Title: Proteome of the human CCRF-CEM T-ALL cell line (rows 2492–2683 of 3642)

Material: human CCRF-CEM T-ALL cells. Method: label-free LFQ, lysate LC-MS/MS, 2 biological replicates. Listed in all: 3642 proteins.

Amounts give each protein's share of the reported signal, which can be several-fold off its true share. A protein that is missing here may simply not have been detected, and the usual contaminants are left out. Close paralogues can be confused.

DNA-directed RNA polymerase I subunit RPA34 (POLR1G): 17 ppm; DNA polymerase delta subunit 3 (POLD3): 17 ppm; U4/U6.U5 small nuclear ribonucleoprotein 27 kDa protein (SNRNP27): 17 ppm; U3 small nucleolar RNA-associated protein NOL7 (NOL7): 17 ppm; U3 small nucleolar ribonucleoprotein protein IMP3 (IMP3): 17 ppm; Deoxyribonuclease-2-alpha (DNASE2): 17 ppm; RRP15-like protein (RRP15): 17 ppm; Large ribosomal subunit protein uL16m (MRPL16): 17 ppm; Oxaloacetate tautomerase FAHD1, mitochondrial (FAHD1): 17 ppm; Uncharacterized protein FLJ45252 (Q6ZSR9): 17 ppm; ATP-dependent RNA helicase DHX8 (DHX8): 17 ppm; Selenocysteine lyase (SCLY): 17 ppm; Heparan sulfate 2-O-sulfotransferase 1 (HS2ST1): 17 ppm; Coiled-coil domain-containing protein 25 (CCDC25): 17 ppm; EKC/KEOPS complex subunit GON7 (GON7): 17 ppm; Protein CIP2A (CIP2A): 17 ppm; Zinc finger protein 638 (ZNF638): 17 ppm; Bromodomain-containing protein 4 (BRD4): 17 ppm; Coronin-1B (CORO1B): 17 ppm; DnaJ homolog subfamily B member 6 (DNAJB6/DNAJB3/DNAJB8/…): 17 ppm; Sequestosome-1 (SQSTM1): 17 ppm; Leucine-rich repeat and WD repeat-containing protein 1 (LRWD1): 17 ppm; TGF-beta-activated kinase 1 and MAP3K7-binding protein 1 (TAB1): 17 ppm; Receptor-type tyrosine-protein phosphatase F (PTPRF): 17 ppm; Gamma-aminobutyric acid receptor-associated protein-like 2 (GABARAPL2/GABARAPL1): 17 ppm; tRNA (34-2'-O)-methyltransferase regulator WDR6 (WDR6): 17 ppm.
Pre-mRNA-splicing factor ATP-dependent RNA helicase PRP16 (DHX38): 17 ppm; Cytokine receptor common subunit gamma (IL2RG): 17 ppm; Hydroxyacylglutathione hydrolase, mitochondrial (HAGH): 17 ppm; Peroxisomal targeting signal 1 receptor (PEX5): 17 ppm; Clathrin light chain B (CLTB): 17 ppm; Coiled-coil domain-containing protein 97 (CCDC97): 17 ppm; Centrosomal protein of 55 kDa (CEP55): 17 ppm; RNA polymerase II subunit A C-terminal domain phosphatase (CTDP1): 17 ppm; DNA replication complex GINS protein PSF3 (GINS3): 17 ppm; Cytokine receptor-like factor 3 (CRLF3): 17 ppm; tRNA (guanine(6)-N(2))-methyltransferase THUMP3 (THUMPD3): 17 ppm; E3 ubiquitin-protein ligase CHIP (STUB1): 17 ppm; Acidic fibroblast growth factor intracellular-binding protein (FIBP): 16 ppm; Dynein axonemal assembly factor 10 (DNAAF10): 16 ppm; Mannose-1-phosphate guanylyltransferase catalytic subunit beta (GMPPB): 16 ppm; G2/mitotic-specific cyclin-B1 (CCNB1): 16 ppm; U3 small nucleolar ribonucleoprotein protein MPP10 (MPHOSPH10): 16 ppm; Ribonuclease P protein subunit p30 (RPP30): 16 ppm; G patch domain-containing protein 4 (GPATCH4): 16 ppm; Fanconi anemia group D2 protein (FANCD2): 16 ppm; Guanine nucleotide-binding protein subunit beta-like protein 1 (GNB1L): 16 ppm; Phosphatidylserine synthase 1 (PTDSS1): 16 ppm; 5'-AMP-activated protein kinase subunit gamma-1 (PRKAG1): 16 ppm; Transportin-2 (TNPO2): 16 ppm; Peroxisomal biogenesis factor 19 (PEX19): 16 ppm; Wings apart-like protein homolog (WAPL): 16 ppm.
GTPase IMAP family member 1 (GIMAP1): 16 ppm; Biorientation of chromosomes in cell division protein 1-like 1 (BOD1L1/BOD1): 16 ppm; Cytochrome c oxidase assembly factor 6 homolog (COA6): 16 ppm; Cell division control protein 45 homolog (CDC45): 16 ppm; Serine beta-lactamase-like protein LACTB, mitochondrial (LACTB): 16 ppm; Alpha-2-macroglobulin receptor-associated protein (LRPAP1): 16 ppm; F-box only protein 22 (FBXO22): 16 ppm; UDP-glucose 6-dehydrogenase (UGDH): 16 ppm; Developmentally-regulated GTP-binding protein 2 (DRG2): 16 ppm; CGG triplet repeat-binding protein 1 (CGGBP1): 16 ppm, detected in 1 of 2; DNA-directed RNA polymerase I subunit RPA43 (POLR1F): 16 ppm; Nucleolar and spindle-associated protein 1 (NUSAP1): 16 ppm; Protein NEDD1 (NEDD1): 16 ppm; Tripeptidyl-peptidase 1 (TPP1): 16 ppm; Mitochondrial carnitine/acylcarnitine carrier protein (SLC25A20): 16 ppm; Gamma-tubulin complex component 2 (TUBGCP2): 16 ppm; Endophilin-A2 (SH3GL1/SH3GL2): 16 ppm; Programmed cell death protein 2-like (PDCD2L): 16 ppm; RNA-binding protein 42 (RBM42): 16 ppm; Mothers against decapentaplegic homolog 3 (SMAD3): 16 ppm; Vacuolar protein-sorting-associated protein 36 (VPS36): 16 ppm; Interferon regulatory factor 2-binding protein 1 (IRF2BP1): 16 ppm; Nuclear factor NF-kappa-B p105 subunit (NFKB1): 16 ppm; Pumilio homolog 2 (PUM2): 16 ppm; Persulfide dioxygenase ETHE1, mitochondrial (ETHE1): 16 ppm, detected in 1 of 2; Cell division cycle-associated protein 7 (CDCA7): 16 ppm.
Survival motor neuron protein (SMN1): 16 ppm, detected in 1 of 2; E3 ubiquitin-protein ligase UBR5 (UBR5): 16 ppm; Tudor-interacting repair regulator protein (NUDT16L1): 16 ppm; Tuftelin-interacting protein 11 (TFIP11): 16 ppm; Nuclear receptor corepressor 1 (NCOR1): 15 ppm; GRIP1-associated protein 1 (GRIPAP1): 15 ppm; A-kinase anchor protein 8-like (AKAP8L): 15 ppm; Rho-associated protein kinase 1 (ROCK1): 15 ppm; Centrosomal protein of 170 kDa (CEP170/CEP170P1): 15 ppm; Transforming acidic coiled-coil-containing protein 1 (TACC1): 15 ppm; 2-hydroxyacyl-CoA lyase 2 (ILVBL): 15 ppm; Oxysterol-binding protein-related protein 9 (OSBPL9): 15 ppm; G patch domain-containing protein 8 (GPATCH8/ZNF804A/ZNF804B): 15 ppm; Beta-hexosaminidase subunit alpha (HEXA): 15 ppm; Rab3 GTPase-activating protein catalytic subunit (RAB3GAP1): 15 ppm; RNA-binding protein 27 (RBM27): 15 ppm; Protein Hook homolog 3 (HOOK3): 15 ppm; Protein FAM114A2 (FAM114A2): 15 ppm; Spindlin-1 (SPIN1/SPIN3): 15 ppm; Phosphoinositide 3-kinase regulatory subunit 4 (PIK3R4): 15 ppm; Triokinase/FMN cyclase (TKFC): 15 ppm; Protein PALS2 (PALS2): 15 ppm; Set1/Ash2 histone methyltransferase complex subunit ASH2 (ASH2L): 15 ppm; Coiled-coil domain-containing protein 43 (CCDC43): 15 ppm; ADP-dependent glucokinase (ADPGK): 15 ppm; Mannose-P-dolichol utilization defect 1 protein (MPDU1): 15 ppm.
Ribosomal oxygenase 1 (RIOX1): 15 ppm; Sperm-associated antigen 7 (SPAG7): 15 ppm; Dual E2 ubiquitin-conjugating enzyme/E3 ubiquitin-protein ligase BIRC6 (BIRC6/MIEF2): 15 ppm; AP-3 complex subunit sigma-1 (AP3S1): 15 ppm; Kinesin-like protein KIF20A (KIF20A): 15 ppm; Transmembrane protein 43 (TMEM43): 15 ppm; ATP-dependent RNA helicase DHX29 (DHX29): 15 ppm; Alpha-ketoglutarate dehydrogenase component 4 (KGD4): 15 ppm; Protein CUSTOS (CUSTOS): 15 ppm; Acyl-protein thioesterase 2 (LYPLA2): 15 ppm, detected in 1 of 2; tRNA (guanine(26)-N(2))-dimethyltransferase (TRMT1): 15 ppm; Protein disulfide-isomerase TMX3 (TMX3): 15 ppm; DCN1-like protein 5 (DCUN1D5): 15 ppm; 7SK snRNA methylphosphate capping enzyme (MEPCE): 15 ppm; Protein strawberry notch homolog 1 (SBNO1/SBNO2): 15 ppm; Ubiquitin-associated and SH3 domain-containing protein A (UBASH3A): 15 ppm; COMM domain-containing protein 3 (COMMD3): 15 ppm; Small ribosomal subunit protein mS29 (DAP3): 15 ppm; Nuclear receptor-binding protein (NRBP1): 15 ppm; Arf-GAP with coiled-coil, ANK repeat and PH domain-containing protein 2 (ACAP2): 15 ppm; Inositol hexakisphosphate and diphosphoinositol-pentakisphosphate kinase 2 (PPIP5K2/PPIP5K1): 15 ppm; Protein THEM6 (THEM6): 15 ppm; Calcium-binding and coiled-coil domain-containing protein 2 (CALCOCO2): 15 ppm; Mitochondrial Rho GTPase 2 (RHOT2): 15 ppm; Cyclin-dependent kinase 9 (CDK9): 15 ppm; RNA-binding protein PNO1 (PNO1): 15 ppm.
Pre-mRNA-splicing factor ISY1 homolog (ISY1): 15 ppm; WD repeat-containing protein 48 (WDR48): 15 ppm; Nucleoside diphosphate kinase homolog 7 (NME7): 15 ppm; Disks large-associated protein 5 (DLGAP5): 15 ppm; DNA excision repair protein ERCC-6-like (ERCC6L): 15 ppm; ATP-dependent zinc metalloprotease YME1L1 (YME1L1): 15 ppm; tRNA-splicing endonuclease subunit Sen15 (TSEN15): 15 ppm; Cullin-1 (CUL1): 15 ppm; Integrator complex subunit 13 (INTS13): 14 ppm; Cytoskeleton-associated protein 2 (CKAP2): 14 ppm; MOB-like protein phocein (MOB4): 14 ppm, detected in 1 of 2; Ras-related protein Rab-8B (RAB8B/RAB15): 14 ppm; Programmed cell death protein 4 (PDCD4): 14 ppm; NADH dehydrogenase [ubiquinone] 1 alpha subcomplex subunit 3 (NDUFA3): 14 ppm, detected in 1 of 2; Metaxin-2 (MTX2): 14 ppm; Probable ATP-dependent RNA helicase DDX41 (DDX41): 14 ppm; HEAT repeat-containing protein 3 (HEATR3): 14 ppm; WD repeat-containing protein 76 (WDR76): 14 ppm; Protein dpy-30 homolog (DPY30): 14 ppm, detected in 1 of 2; TATA-binding protein-associated factor 172 (BTAF1): 14 ppm; ATP-dependent RNA helicase DDX51 (DDX51): 14 ppm; Protein farnesyltransferase/geranylgeranyltransferase type-1 subunit alpha (FNTA): 14 ppm; Signal recognition particle receptor subunit alpha (SRPRA): 14 ppm; NADH dehydrogenase [ubiquinone] 1 alpha subcomplex subunit 12 (NDUFA12): 14 ppm; Large ribosomal subunit protein uL24m (MRPL24): 14 ppm; Short/branched chain specific acyl-CoA dehydrogenase, mitochondrial (ACADSB): 14 ppm.
Importin-8 (IPO8): 14 ppm; 60S ribosomal export protein NMD3 (NMD3): 14 ppm; Transducin-like enhancer protein 1 (TLE1/TLE4): 14 ppm; Nucleolar pre-ribosomal-associated protein 1 (URB1): 14 ppm; Exocyst complex component 7 (EXOC7): 14 ppm; Mitochondrial pyruvate carrier 2 (MPC2): 14 ppm; Protein argonaute-2 (AGO2): 14 ppm; Kinetochore protein Spc25 (SPC25): 14 ppm; Zinc finger C3HC-type protein 1 (ZC3HC1): 14 ppm; Serine/threonine-protein kinase Nek7 (NEK7/NEK6): 14 ppm; Beta/gamma crystallin domain-containing protein 1 (CRYBG1): 14 ppm; Disks large homolog 1 (DLG1/DLG2): 14 ppm; Fatty acyl-CoA reductase 1 (FAR1): 14 ppm; Nucleolar protein 9 (NOP9): 14 ppm; Tyrosine-protein kinase JAK3 (JAK3): 14 ppm; La-related protein 4B (LARP4B): 14 ppm; NADH dehydrogenase [ubiquinone] 1 alpha subcomplex subunit 7 (NDUFA7): 14 ppm; Ankyrin repeat domain-containing protein 17 (ANKRD17): 14 ppm; Histone acetyltransferase KAT8 (KAT8): 14 ppm; Transcription initiation factor TFIID subunit 4 (TAF4/TAF4B): 14 ppm; CDGSH iron-sulfur domain-containing protein 1 (CISD1): 14 ppm; Peflin (PEF1): 14 ppm; ER membrane protein complex subunit 2 (EMC2): 14 ppm; Vacuolar protein-sorting-associated protein 25 (VPS25): 14 ppm; Coilin (COIL): 14 ppm; Protein VAC14 homolog (VAC14): 14 ppm.
NADH dehydrogenase [ubiquinone] 1 alpha subcomplex assembly factor 3 (NDUFAF3): 14 ppm; Cyclin-G-associated kinase (GAK): 14 ppm; Guanine nucleotide-binding protein-like 3-like protein (GNL3L): 14 ppm; 2-iminobutanoate/2-iminopropanoate deaminase (RIDA): 14 ppm; Cytochrome b-c1 complex subunit 9 (UQCR10): 14 ppm; Ataxin-2 (ATXN2): 14 ppm; mRNA-capping enzyme (RNGTT): 14 ppm; Cell division cycle protein 27 homolog (CDC27): 14 ppm; Mediator of RNA polymerase II transcription subunit 20 (MED20): 14 ppm; Calcium-transporting ATPase type 2C member 1 (ATP2C1): 14 ppm.